## Pseudomonas aeruginosa PA0856, DUF2059 domain-containing protein [Q9I585]

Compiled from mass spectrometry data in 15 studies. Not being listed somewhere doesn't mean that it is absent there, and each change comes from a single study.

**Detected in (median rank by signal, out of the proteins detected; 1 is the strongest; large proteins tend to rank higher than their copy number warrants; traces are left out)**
  cultured cells (Pseudomonas aeruginosa with Pseudomonas phage WCHPA-P1) — rank 220 of 3400 (1 study)
  intracellular in epithelial cells (Pseudomonas aeruginosa with Homo sapiens) — rank 400 of 4200 (1 study)
  cultured cells — rank 600 of 2800 (9 studies, middle half 450 to 820)
  cultured cells (Pseudomonas aeruginosa with Pseudomonas phage phiKZ) — rank 950 of 3000 (2 studies, 560 to 1300)

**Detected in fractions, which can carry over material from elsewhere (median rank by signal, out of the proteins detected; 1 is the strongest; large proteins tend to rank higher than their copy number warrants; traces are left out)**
  cultured cells, cell surface — rank 46 of 930 (1 study)
  cultured cells, extracellular vesicles — rank 130 of 1800 (1 study)
  cultured cells, soluble fraction — rank 220 of 2200 (1 study)

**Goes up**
  Pseudomonas aeruginosa clinical isolate LESB58 grown in cation-adjusted Mueller-Hinton broth; hydrogen peroxide (2 h) vs untreated 2 h control: 1.6-fold (n=4)

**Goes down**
  Pseudomonas aeruginosa clinical isolate LESB58 grown in cation-adjusted Mueller-Hinton broth; piperacillin (4 h) vs untreated 4 h control: 3.5-fold (n=4)

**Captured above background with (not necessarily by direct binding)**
  probe-labelled, biotin-enriched proteins from Pseudomonas aeruginosa PAO1 cells; heme probe IW02 vs DMSO: 3.9-fold (n=4)